Title: Plasmodium falciparum PF3D7_0626700 ATPase

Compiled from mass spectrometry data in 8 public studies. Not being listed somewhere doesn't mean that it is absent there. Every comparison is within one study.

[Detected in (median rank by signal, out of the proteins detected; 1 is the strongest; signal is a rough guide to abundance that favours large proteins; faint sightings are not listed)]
• stage V gametocytes; rank 130 of 2300 (1 study)
• ookinetes; rank 120 of 1400 (1 study)
• cultured cells; rank 510 of 3800 (2 studies, 300 to 710)
• gametocytes; rank 630 of 3300 (2 studies, 20 to 1200)
• asexual blood stage (Plasmodium falciparum with Homo sapiens); rank 900 of 5900 (1 study)
• cultured cells (Plasmodium falciparum with Homo sapiens); rank 950 of 2500 (1 study)

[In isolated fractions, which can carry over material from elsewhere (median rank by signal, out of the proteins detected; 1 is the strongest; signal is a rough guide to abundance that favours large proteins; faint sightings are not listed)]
• gametocytes, 45-60% sucrose fraction; rank 140 of 1700 (1 study)
• gametocytes, 25-35% sucrose fraction; rank 210 of 1600 (1 study)
• gametocytes, 35-45% sucrose fraction; rank 220 of 1700 (1 study)